HOXD8, Homeobox protein Hox-D8 in Homo sapiens

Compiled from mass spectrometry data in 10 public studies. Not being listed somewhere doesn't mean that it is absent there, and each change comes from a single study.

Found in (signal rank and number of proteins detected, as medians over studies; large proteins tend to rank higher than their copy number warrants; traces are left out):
- NCI-H660 cells	#3300 of 9500 (1 study)
- HEK293T cells	#4300 of 7700 (2 studies, 4100 to 4500)
- Flp-In T-REx 293 cells	#4800 of 8300 (1 study)
- SH-SY5Y cells	#4700 of 7500 (1 study)
- kidney tubulointerstitium	#4600 of 6800 (1 study)
- KCNR cells	#5500 of 8700 (1 study)

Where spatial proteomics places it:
- nucleus	NCI-H2009 cells, NCI-H727 cells

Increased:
- differentiated vs undifferentiated, wild type — human SH-SY5Y neuroblastoma cells — quantified only in Diff WT (n=3)

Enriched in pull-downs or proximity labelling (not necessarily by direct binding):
- FOXA1-BioID vs GFP-BioID — streptavidin pull-downs of BioID fusions from human NCI-H660 cells — quantified only in FOXA1 bait (n=3)
- FOXA2-BioID vs GFP-BioID — streptavidin pull-downs of BioID fusions from human NCI-H660 cells — quantified only in FOXA2 bait (n=3)

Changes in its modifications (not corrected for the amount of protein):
- K12 acetylation (P13378): MS-275 (3 µM, 24 h) vs untreated — human HAP1 cells — 2.4-fold higher (n=3)
- K12 acetylation (P13378): catalytically inactive HDAC1 transgene vs wild type — human HAP1 cells — 2.2-fold higher (n=3)
- K12 acetylation (P13378): catalytically inactive HDAC2 transgene vs wild type — human HAP1 cells — 3-fold higher (n=3)
- K12 acetylation (P13378): HDAC2 knockout with catalytically inactive HDAC2 vs wild type — human HAP1 cells — 5.1-fold higher (n=3)